**Mus musculus Ppp1r15b Protein phosphatase 1 regulatory subunit 15B**

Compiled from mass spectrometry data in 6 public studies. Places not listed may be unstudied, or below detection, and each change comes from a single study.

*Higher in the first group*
- 8-cell embryo vs 4-cell embryo, in mouse oocytes and preimplantation embryos: quantified only in 8-cell (n=3)
- CD3/CD28 activation for 48 h vs non-stimulated, empty vector, in primary CD4+ T cells from mice transduced with an empty vector: quantified only in Control 48 h (n=4)
- wild-type C. rodentium-attached cells (6 dpi) vs uninfected, in EpCAM+ colonic epithelial cells sorted from distal colon of C57BL/6 mice: 1.5-fold (n=3)
- CRM12 C. rodentium-attached cells (6 dpi) vs uninfected, in EpCAM+ colonic epithelial cells sorted from distal colon of C57BL/6 mice: 1.5-fold (n=3)

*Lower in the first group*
- Tmed6 knockdown vs control, in mouse MIN6 pancreatic beta-cells: 1.5-fold (n=4)

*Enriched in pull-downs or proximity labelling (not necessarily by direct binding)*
- FLAG-Eif4a2 PTC pull-down vs empty FLAG vector, in anti-FLAG pull-downs from Eif4a2-knockout mouse embryonic stem cells: quantified only in Eif4a2 PTC (n=3)

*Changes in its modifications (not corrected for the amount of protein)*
- S597 phosphorylation (Q8BFW3): HBSS starvation (1 h) vs fed DMEM, in ULK1-re-expressing cells, in ULK1/ULK2 double knockout mouse embryonic fibroblasts: 1.8-fold lower (n=5)